Rattus norvegicus Smdt1 (Essential MCU regulator, mitochondrial)

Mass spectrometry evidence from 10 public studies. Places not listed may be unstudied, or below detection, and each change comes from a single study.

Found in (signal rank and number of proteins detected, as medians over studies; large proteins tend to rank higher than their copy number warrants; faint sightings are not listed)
- hippocampus; rank 2200 of 8000 (3 studies, 1800 to 5700)
- liver; rank 2300 of 4200 (2 studies, 2100 to 2400)
- cardiomyocytes; rank 2300 of 4000 (1 study)
- glomerulus; rank 3200 of 6200 (1 study)
- bone marrow mesenchymal stromal cells; rank 3800 of 7300 (1 study)
- kidney tubules; rank 3600 of 5900 (1 study)
- heart; rank 3200 of 4600 (1 study)
- frontal cortex; rank 3300 of 4800 (1 study)

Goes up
- frontal cortex of 30-week-old rats | spontaneously hypertensive vs Wistar Kyoto rats, both 30 weeks old | 1.8× (n=4)